Title: Uncharacterized protein (CTHT_0026480) in Chaetomium thermophilum

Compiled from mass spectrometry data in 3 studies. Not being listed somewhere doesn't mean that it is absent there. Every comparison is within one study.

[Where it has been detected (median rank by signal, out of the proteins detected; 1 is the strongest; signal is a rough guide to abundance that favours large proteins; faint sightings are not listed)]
mycelium | rank 1600 of 3700 (1 study)
cultured cells | rank 2500 of 5000 (1 study)

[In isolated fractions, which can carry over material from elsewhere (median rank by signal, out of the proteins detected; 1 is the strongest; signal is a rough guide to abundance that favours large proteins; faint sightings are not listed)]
cultured cells, high-molecular-weight SEC fractions | rank 730 of 3000 (1 study)